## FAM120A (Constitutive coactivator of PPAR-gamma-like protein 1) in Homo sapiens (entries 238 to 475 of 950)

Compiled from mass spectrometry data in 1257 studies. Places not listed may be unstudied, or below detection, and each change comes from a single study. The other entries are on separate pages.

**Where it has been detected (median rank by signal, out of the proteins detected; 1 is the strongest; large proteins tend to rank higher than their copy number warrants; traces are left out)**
coronary artery smooth muscle cells [#830 of 3600 (2 studies, 740 to 930)]
skin fibroblasts [#890 of 4100 (9 studies, middle half 520 to 1200)]
iPSC-derived astrocytes (Homo sapiens with JC polyomavirus) [#1200 of 7600 (1 study)]
Huh1 cells [#1100 of 5900 (2 studies, 500 to 1600)]
KM12C cells [#1100 of 6800 (1 study)]
ERα-CALUX cells [#970 of 4700 (1 study)]
nasal mucosa [#900 of 4000 (1 study)]
mature monocyte-derived dendritic cells (Homo sapiens with human herpesvirus 1) [#870 of 3800 (1 study)]
peripheral blood leukocytes [#910 of 4100 (1 study)]
VM-Cub-1 cells [#700 of 2400 (1 study)]
kidney cortex [#800 of 3100 (3 studies, 580 to 1300)]
LNCaP cells [#1000 of 5000 (8 studies, middle half 840 to 1300)]
PNT1A cells [#1000 of 5300 (1 study)]
MIA PaCa-2 cells [#1000 of 5200 (11 studies, middle half 760 to 1600)]
astrocytes (Homo sapiens with Human immunodeficiency virus 1 with Severe acute respiratory syndrome coronavirus 2) [#1100 of 5600 (1 study)]
midbrain organoids [#1100 of 6300 (1 study)]
bone marrow mesenchymal stromal cells [#1000 of 4800 (2 studies, 770 to 1200)]
granulosa cells [#910 of 4000 (4 studies, 670 to 1500)]
Burkitt lymphoma tumor [#1000 of 4900 (1 study)]
RPMI-8226 cells [#1000 of 4900 (3 studies, 890 to 1800)]
pancreas [#870 of 3600 (6 studies, 740 to 1300)]
HaCaT cells (Homo sapiens with Human alphaherpesvirus 1) [#1100 of 5800 (1 study)]
RD cells [#1300 of 7700 (2 studies, 1100 to 1400)]
pancreatic cancer cells [#1200 of 6300 (3 studies, 320 to 1300)]
iPSC-derived endothelial cells [#1200 of 6700 (1 study)]
KM12SM cells [#1200 of 6700 (1 study)]
HCT116 cells [#1100 of 5400 (31 studies, middle half 900 to 1500)]
bronchial epithelial cells [#890 of 3600 (2 studies, 640 to 1200)]
OCI-AML2 cells [#1100 of 5200 (2 studies)]
pancreatic islets [#1000 of 4700 (3 studies, 830 to 1100)]
ileum [#890 of 3500 (1 study)]
umbilical vein endothelial cells [#1100 of 5400 (5 studies, 430 to 2000)]
lymphoma cell lines [#1400 of 9100 (1 study)]
SGBS preadipocytes [#760 of 2600 (1 study)]
B cells [#1000 of 4900 (2 studies, 790 to 1300)]
colon goblet cells [#1200 of 6800 (1 study)]
HUVEC [#1200 of 6300 (6 studies, 840 to 1900)]
brain microvascular endothelial cells [#1100 of 4900 (5 studies, 940 to 1600)]
MM.1S cells [#1100 of 5600 (8 studies, middle half 960 to 1400)]
luminal progenitor cells [#1200 of 5800 (1 study)]
RH36 cells [#990 of 4300 (1 study)]
CD4+ T cells [#1100 of 5200 (4 studies, 880 to 1600)]
U-87 MG cells [#1100 of 5200 (4 studies, 760 to 1200)]
N/TERT keratinocytes [#1000 of 4700 (1 study)]
brown adipocytes [#840 of 3100 (1 study)]
OE33 cells [#1000 of 4600 (2 studies, 880 to 1200)]
glioblastoma cells [#1200 of 6400 (5 studies, 850 to 2400)]
mammary epithelial and breast cancer cell lines [#1000 of 4300 (1 study)]
small intestine epithelium [#460 of 890 (1 study)]
UT-7 cells [#1200 of 5900 (1 study)]
lung tumor [#1100 of 4700 (5 studies, 570 to 1600)]
dermal fibroblasts [#1100 of 5300 (10 studies, middle half 890 to 1600)]
KMS-34 cells [#1100 of 4700 (1 study)]
heart left ventricle [#1200 of 5500 (3 studies, 880 to 1500)]
SUIT-2 cells [#780 of 2500 (1 study)]
HPDE cells [#790 of 2500 (1 study)]
DU145 cells [#1200 of 6200 (2 studies, 1000 to 1500)]
macrophages [#950 of 3600 (2 studies, 880 to 1000)]
colorectal adenoma [#1200 of 5200 (2 studies, 910 to 1400)]
CD3+ T cells [#890 of 3100 (1 study)]
MCF10A cells [#1100 of 4500 (10 studies, middle half 930 to 1500)]
colon mucosa [#980 of 3700 (4 studies, 690 to 1300)]
peripheral blood leukemia cells [#1200 of 5600 (3 studies, 1100 to 1400)]
GAMG cells [#1300 of 7000 (2 studies, 1100 to 1600)]
lung [#930 of 3400 (9 studies, middle half 840 to 1200)]
AML blasts [#1200 of 5800 (2 studies, 1200 to 1300)]
metastatic pancreatic ductal adenocarcinoma tumor [#1300 of 7000 (1 study)]
MDA-MB-231 cells [#1100 of 4300 (38 studies, middle half 780 to 1200)]
A375 cells [#1200 of 5800 (15 studies, middle half 1000 to 1400)]
EBC-1 cells [#1400 of 7100 (1 study)]
middle temporal gyrus [#920 of 3200 (1 study)]
HFFF2 cells (Homo sapiens with Human betaherpesvirus 5) [#1300 of 6800 (1 study)]
NCI-H1650 cells [#940 of 3300 (1 study)]
MRC-5 cells [#1100 of 4700 (2 studies, 520 to 1700)]
MV4-11 cells [#1300 of 6300 (6 studies, 700 to 2100)]
prefrontal cortex [#1500 of 8500 (1 study)]
thyroid gland [#1100 of 4100 (2 studies, 1000 to 1100)]
DLD-1 cells [#1100 of 4200 (8 studies, middle half 940 to 1400)]
foreskin fibroblasts [#900 of 3000 (3 studies, 720 to 1000)]
mature monocyte-derived dendritic cells [#1000 of 3800 (1 study)]
myoblasts (Homo sapiens with Zika virus) [#950 of 3300 (1 study)]
Hs 766T cells [#860 of 2700 (1 study)]
MNT-1 cells [#1300 of 5800 (2 studies, 800 to 1700)]
HL-60 cells [#1200 of 5500 (4 studies, 1100 to 3500)]
peripheral blood AML blasts [#1200 of 5500 (1 study)]
143B cells [#1100 of 4500 (1 study)]
memory T cells [#1200 of 5500 (1 study)]
hepatocytes [#1000 of 3500 (7 studies, 710 to 1600)]
trophectoderm stem cells [#920 of 3000 (1 study)]
HFF-1 cells [#1200 of 4700 (4 studies, 760 to 1500)]
endothelial colony forming cells [#1500 of 8300 (1 study)]
U1 cells (Homo sapiens with Human immunodeficiency virus 1) [#1400 of 6400 (1 study)]
myospheres [#850 of 2500 (1 study)]
NCI-H838 cells [#960 of 3100 (1 study)]
regulatory T cells [#960 of 3100 (1 study)]
Hep3B2.1-7 cells [#1400 of 6600 (1 study)]
iPSC-derived astrocytes [#1400 of 6800 (4 studies, 1200 to 2000)]
MelJuSo cells [#1200 of 5000 (2 studies, 770 to 1700)]
medulloblastoma [#1500 of 7700 (2 studies, 980 to 2100)]
BT40 cells [#1200 of 4600 (1 study)]
jejunal enteroids [#1400 of 6700 (1 study)]
SK-N-SH cells (Homo sapiens with Severe acute respiratory syndrome coronavirus 2) [#1200 of 4600 (1 study)]
dermal microvascular endothelial cells [#1400 of 6700 (2 studies, 350 to 2500)]
liver endothelial cells [#1600 of 8400 (1 study)]
monocyte-derived mature dendritic cells (Homo sapiens with Human alphaherpesvirus 1) [#1100 of 3900 (1 study)]
SW1463 cells [#1600 of 8600 (1 study)]
QH cells [#1000 of 3500 (1 study)]
T-ALL cells [#1200 of 4800 (2 studies, 1100 to 1300)]
Huh7 cells [#1500 of 7300 (10 studies, middle half 1200 to 1700)]
intestinal epithelial cell monolayers [#1300 of 5500 (1 study)]
Calu-3 cells (Homo sapiens with Severe acute respiratory syndrome coronavirus 2) [#1500 of 7400 (4 studies, 830 to 1800)]
MOLM-13 cells [#1200 of 4800 (4 studies, 1000 to 1700)]
H4 cells [#1300 of 5100 (1 study)]
OV81.2 cells [#1500 of 7200 (1 study)]
liver [#1200 of 4700 (20 studies, middle half 1100 to 1600)]
synovial fibroblasts [#1100 of 4100 (2 studies, 790 to 1500)]
PLB-985 cells [#1400 of 5900 (1 study)]
gastric tumor stroma [#700 of 1500 (1 study)]
lung airway cells [#690 of 1500 (1 study)]
Kasumi-1 cells [#1200 of 4500 (3 studies, 800 to 2100)]
SK-N-BE(2) cells [#1400 of 6600 (2 studies, 1300 to 1600)]
OVCAR-3 cells [#1500 of 7300 (3 studies, 1200 to 1700)]
Purkinje cells [#1000 of 3400 (1 study)]
glioblastoma tumor [#1000 of 3100 (1 study)]
right atrium [#1300 of 5200 (2 studies, 940 to 1700)]
HFF-1 cells (Homo sapiens with Monkeypox virus) [#990 of 3000 (1 study)]
organotypic epidermis [#1500 of 6700 (1 study)]
SW620 cells [#1500 of 6500 (5 studies, 900 to 2100)]
COR-L24 cells [#1700 of 8500 (1 study)]
iPSC-derived microglia [#1500 of 6700 (2 studies, 1400 to 1600)]
lung endothelial cells [#1700 of 8500 (1 study)]
U937 cells [#1300 of 5400 (6 studies, 700 to 2200)]
JeKo-1 cells [#1400 of 5500 (1 study)]
esophagus [#1100 of 3400 (5 studies, 840 to 1500)]
skeletal muscle myotubes [#1100 of 3400 (2 studies, 560 to 1600)]
LS174T cells [#1200 of 4700 (2 studies, 900 to 1600)]
aortic endothelial cells [#1400 of 6100 (2 studies, 1200 to 1700)]
OPM-2 cells [#1600 of 8100 (1 study)]
prostate cancer cells [#1500 of 7100 (3 studies, 610 to 1600)]
LP-1 cells [#1600 of 8100 (1 study)]
SaOS-2 cells [#1300 of 5400 (2 studies, 1200 to 1400)]
kidney endothelial cells [#1700 of 8500 (1 study)]
brain endothelial cells [#1700 of 8500 (1 study)]
pancreatic stellate cells [#1200 of 4200 (1 study)]
CA1 region of hippocampus [#1300 of 5300 (1 study)]
CD34+ bone marrow cells [#1200 of 4100 (1 study)]
BT-474 cells [#1400 of 5800 (4 studies, 850 to 2500)]
SW480 cells [#1500 of 6900 (7 studies, 490 to 1800)]
PL-21 cells [#1400 of 5700 (1 study)]
KGN cells [#1200 of 4100 (3 studies, 730 to 1500)]
transplanted colon organoids [#1300 of 4700 (1 study)]
OV231 cells [#1600 of 7200 (1 study)]
monocyte-derived mature dendritic cells [#1200 of 3900 (1 study)]
A549-ACE2 cells (Homo sapiens with Severe acute respiratory syndrome coronavirus 2) [#1400 of 5700 (3 studies, 1100 to 1500)]
intestine [#910 of 2400 (2 studies, 700 to 1100)]
SKM-1 cells [#1500 of 6000 (1 study)]
Huh7 cells (Homo sapiens with Severe acute respiratory syndrome coronavirus 2) [#1400 of 5900 (2 studies, 1100 to 1800)]
T cells [#1200 of 4000 (5 studies, 870 to 1400)]
Merkel cell carcinoma xenograft tumor (Homo sapiens with Mus musculus) [#1900 of 11000 (1 study)]
naive T cells [#1400 of 5400 (1 study)]
EOL-1 cells [#1400 of 5900 (1 study)]
A431/CCKBR cells [#1100 of 3500 (1 study)]
KYSE-270 cells [#1700 of 8300 (1 study)]
AML cells [#1400 of 5800 (4 studies, 420 to 1800)]
fibroblastic foci [#980 of 2700 (1 study)]
A549-ACE2 cells [#1400 of 5700 (3 studies, 1100 to 1500)]
astrocytes [#1200 of 4000 (3 studies, 810 to 1600)]
liver metastasis [#1600 of 7000 (1 study)]
melanoma [#1600 of 7300 (3 studies, 670 to 3400)]
articular chondrocytes [#1600 of 7200 (1 study)]
conventional CD4+ T cells [#1000 of 3000 (1 study)]
AMO-1 cells [#1400 of 5300 (1 study)]
myoblasts [#990 of 2700 (2 studies, 950 to 1000)]
white matter [#1300 of 4700 (2 studies, 1000 to 1600)]
IGROV1 cells [#1400 of 5200 (1 study)]
IMR-90 cells [#1700 of 7500 (1 study)]
T47D cells [#1300 of 4300 (8 studies, middle half 910 to 1400)]
H4 neuroglioma cells [#1100 of 3500 (1 study)]
NUGC cells [#920 of 2200 (1 study)]
cardiac endothelial cells [#1800 of 8400 (1 study)]
cartilage chondrocytes [#1100 of 3100 (1 study)]
kidney [#1200 of 3600 (6 studies, 400 to 1700)]
EGI-1 cells [#1500 of 5800 (1 study)]
pheochromocytoma cells [#1200 of 3600 (1 study)]
Flp-In T-REx 293 cells [#1800 of 8300 (1 study)]
BT-549 cells [#1500 of 5900 (4 studies, 960 to 2100)]
glomerulus [#840 of 1800 (4 studies, 460 to 1200)]
breast [#1300 of 4200 (4 studies, 650 to 2700)]
SK-N-BE(2) cells (Homo sapiens with Human alphaherpesvirus 3) [#1500 of 5600 (1 study)]
jejunal mucosa [#1600 of 6400 (1 study)]
blood outgrowth endothelial cells [#1800 of 8300 (1 study)]
PC-3 cells [#1400 of 5200 (9 studies, middle half 1000 to 1700)]
gastric tumor tissue immune cells [#800 of 1600 (1 study)]
monocyte-derived macrophages [#1300 of 4300 (9 studies, middle half 990 to 1600)]
Jurkat cells [#1500 of 5900 (18 studies, middle half 1100 to 1800)]
WI-38 cells [#1000 of 2500 (1 study)]
adrenal medulla [#980 of 2400 (1 study)]
CD8+ CAR-T cells [#1600 of 6400 (1 study)]
iPSC-derived neural cells [#1800 of 8300 (1 study)]
lung microvascular endothelial cells [#1400 of 4600 (1 study)]
DAOY cells [#1500 of 5900 (2 studies, 1500 to 1600)]
epithelial cells [#1100 of 2900 (1 study)]
jejunal enterocytes [#1600 of 6200 (1 study)]
epithelium overlying fibroblastic foci [#1000 of 2500 (1 study)]
RPE1 cells [#1200 of 3800 (4 studies, 880 to 1800)]
iPSC-derived cardioids [#1400 of 4600 (1 study)]
hCMEC/D3 cells [#1500 of 5500 (2 studies, 1300 to 1700)]
cardiac fibroblasts [#1100 of 3200 (2 studies, 1100 to 1200)]
bone marrow plasma cells [#1300 of 3900 (1 study)]
iris [#1100 of 2800 (1 study)]
HAP1 cells [#1700 of 7100 (11 studies, middle half 1200 to 2000)]
thoracic aorta [#1700 of 6800 (1 study)]
brain [#1400 of 4900 (4 studies, 1300 to 2400)]
Ewing sarcoma xenograft tumors (Homo sapiens with Mus musculus) [#1500 of 5600 (1 study)]
SK-MEL-147 cells [#1800 of 8000 (1 study)]
UMRC-2 cells [#1000 of 2400 (1 study)]
skin tumor [#1600 of 6500 (1 study)]
A375R cells [#1500 of 5600 (1 study)]
monocytes (Homo sapiens with Zika virus) [#1100 of 2800 (1 study)]
H1975 cells [#1100 of 3000 (1 study)]
paraganglioma [#1200 of 3500 (1 study)]
OCI cells [#1100 of 2900 (1 study)]
HEK293T cells (Homo sapiens with Severe acute respiratory syndrome coronavirus 2) [#1500 of 5200 (1 study)]
colorectal tumor [#1300 of 4000 (5 studies, 820 to 1900)]
RCC4 cells [#1600 of 6300 (1 study)]
H1944 cells [#1100 of 2700 (1 study)]
SNU-387 cells [#1700 of 6300 (2 studies, 1300 to 2000)]
A549-ACE2 cells (Homo sapiens with Severe acute respiratory syndrome-related coronavirus) [#1600 of 5700 (1 study)]
leukemic stem/progenitor cells [#1800 of 7800 (1 study)]
NCI-H660 cells [#2000 of 9500 (1 study)]
Huh7 cells (Homo sapiens with SARS coronavirus) [#1700 of 6500 (1 study)]
SET-2 cells [#1600 of 5900 (1 study)]
neuroblastoma cells [#1300 of 3800 (1 study)]
VL-17A cells [#1600 of 6100 (1 study)]
blood platelets [#1300 of 3700 (2 studies, 920 to 1600)]
KURAMOCHI cells [#1500 of 5100 (1 study)]
HEL92.1.7 cells [#1600 of 5800 (1 study)]
small airway [#1100 of 2600 (1 study)]